## Human skin after experimental incision compared with contralateral uninjured skin

Healthy volunteers received a small surgical incision of the skin, a model used to study pain after surgery. Biopsies from the incised site were compared with biopsies from non-incised skin on the opposite side of the same person. Wounding triggers acute inflammation, and immune cells are recruited into the tissue within hours.

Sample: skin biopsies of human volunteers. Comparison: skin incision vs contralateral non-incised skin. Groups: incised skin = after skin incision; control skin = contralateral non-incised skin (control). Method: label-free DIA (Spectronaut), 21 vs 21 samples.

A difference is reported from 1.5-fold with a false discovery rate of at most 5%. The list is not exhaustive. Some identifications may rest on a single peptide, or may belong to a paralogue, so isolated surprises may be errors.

Of 1788 proteins tested, 74 were higher and 2 lower in “incised skin” than in “control skin”.

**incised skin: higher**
Gene	Accession	Protein name	Factor	Consistent replicates
LTF	P02788	Lactotransferrin	41x	21/21
AZU1	P20160	Azurocidin	31x	21/21
DEFA1/DEFA3	P59665	Neutrophil defensin 1	30x	21/21
CAMP	P49913	Cathelicidin antimicrobial peptide	28x	20/20
PRTN3	P24158	Myeloblastin	27x	21/21
S100A12	P80511	Protein S100-A12	26x	15/15
MPO	P05164	Myeloperoxidase	24x	21/21
ELANE	P08246	Neutrophil elastase	23x	21/21
FCN1	O00602	Ficolin-1	20x	3/3
S100A9	P06702	Protein S100-A9	18x	21/21
S100A8	P05109	Protein S100-A8	18x	21/21
LCN2	P80188	Neutrophil gelatinase-associated lipocalin	16x	21/21
RNASE3	P12724	Eosinophil cationic protein	12x	9/9
PGLYRP1	O75594	Peptidoglycan recognition protein 1	8.9x	5/5
CHIT1	Q13231	Chitotriosidase-1	8.5x	9/10
ALOX5	P09917	Polyunsaturated fatty acid 5-lipoxygenase	7x	6/6
NCF1B/NCF1	A6NI72	Putative neutrophil cytosol factor 1B	6.9x	12/12
MNDA	P41218	Myeloid cell nuclear differentiation antigen	6.8x	21/21
SLC2A3/SLC2A14	P11169	Solute carrier family 2, facilitated glucose transporter member 3	6.6x	8/8
CYBB	P04839	NADPH oxidase 2	5.6x	18/18
GCA	P28676	Grancalcin	5.5x	21/21
PADI4	Q9UM07	Protein-arginine deiminase type-4	4.7x	18/20
RETN	Q9HD89	Resistin	4.6x	2/2
BPI	P17213	Bactericidal permeability-increasing protein	4.3x	18/21
ANXA3	P12429	Annexin A3	4.2x	21/21
CORO1A	P31146	Coronin-1A	3.8x	21/21
LYZ	P61626	Lysozyme C	3.7x	21/21
ITGAM	P11215	Integrin alpha-M	3.6x	21/21
ITGA2B	P08514	Integrin alpha-IIb	3.6x	18/21
CEACAM6	P40199	Cell adhesion molecule CEACAM6	3.5x	19/19
CDA	P32320	Cytidine deaminase	3.4x	13/13
PF4	P02776	Platelet factor 4	3.4x	18/19
SERPINB1	P30740	Leukocyte elastase inhibitor	3.1x	21/21
MYO1G	B0I1T2	Unconventional myosin-Ig	3x	17/17
DYSF	O75923	Dysferlin	3x	12/12
MMP9	P14780	Matrix metalloproteinase-9	3x	21/21
FERMT3	Q86UX7	Fermitin family homolog 3	2.8x	21/21
HK3	P52790	Hexokinase-3	2.8x	20/21
PTPRC	P08575	Receptor-type tyrosine-protein phosphatase C	2.7x	21/21
HMOX1	P09601	Heme oxygenase 1	2.7x	21/21
CTSG	P08311	Cathepsin G	2.5x	21/21
LBR	Q14739	Delta(14)-sterol reductase LBR	2.5x	14/16
GMFG	O60234	Glia maturation factor gamma	2.4x	21/21
CTSS	P25774	Cathepsin S	2.4x	21/21
LCP1	P13796	Plastin-2	2.4x	21/21
AMPD3	Q01432	AMP deaminase 3	2.3x	18/18
FGG	P02679	Fibrinogen gamma chain	2.3x	21/21
FGB	P02675	Fibrinogen beta chain	2.2x	21/21
PTX3	P26022	Pentraxin-related protein PTX3	2.2x	18/19
LRRC59	Q96AG4	Leucine-rich repeat-containing protein 59	2.2x	20/20
THBS1	P07996	Thrombospondin-1	2.2x	20/21
ARHGDIB	P52566	Rho GDP-dissociation inhibitor 2	2.1x	21/21
UNC13D	Q70J99	Protein unc-13 homolog D	2x	13/13
FGA	P02671	Fibrinogen alpha chain	2x	21/21
S100A7	P31151	Protein S100-A7	2x	13/17
PLBD1	Q6P4A8	Phospholipase B-like 1	2x	19/21
RAC2	P15153	Ras-related C3 botulinum toxin substrate 2	2x	16/20
CHI3L1	P36222	Chitinase-3-like protein 1	1.9x	20/21
PLEK	P08567	Pleckstrin	1.9x	16/21
ITGB3	P05106	Integrin beta-3	1.9x	18/21
STOM	P27105	Stomatin	1.9x	21/21
DDX21	Q9NR30	Nucleolar RNA helicase 2	1.8x	20/21
CYRIB	Q9NUQ9	CYFIP-related Rac1 interactor B	1.8x	21/21
NAMPT	P43490	Nicotinamide phosphoribosyltransferase	1.8x	21/21
ARPC1B	O15143	Actin-related protein 2/3 complex subunit 1B	1.8x	21/21
HSD17B11	Q8NBQ5	Estradiol 17-beta-dehydrogenase 11	1.7x	21/21
PYGL	P06737	Glycogen phosphorylase, liver form	1.6x	21/21
PGD	P52209	6-phosphogluconate dehydrogenase, decarboxylating	1.6x	21/21
G6PD	P11413	Glucose-6-phosphate 1-dehydrogenase	1.6x	21/21
FN1	P02751	Fibronectin	1.5x	19/21
LSP1	P33241	Lymphocyte-specific protein 1	1.5x	18/21
LTA4H	P09960	Leukotriene A-4 hydrolase	1.5x	21/21
HMGB2	P26583	High mobility group protein B2	1.5x	21/21
EFHD2	Q96C19	EF-hand domain-containing protein D2	1.5x	20/21

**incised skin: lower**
Gene	Protein id	Description	Factor	Consistent replicates
MMP8	P22894	Neutrophil collagenase	2.4x	15/16
PLA2G4F	Q68DD2	Cytosolic phospholipase A2 zeta	1.7x	11/14

Nearly all increased proteins belong to neutrophils. They include azurophil and specific granule contents (myeloperoxidase, elastase, proteinase 3, azurocidin, defensins, lactotransferrin, cathelicidin, lipocalin-2) and calprotectin S100A8/A9, plus NADPH oxidase components and integrin alpha-M. The changes therefore mostly reflect infiltrating leukocytes rather than altered expression in resident skin cells. A decrease of neutrophil collagenase (MMP8) is unexpected against this background and should be read cautiously.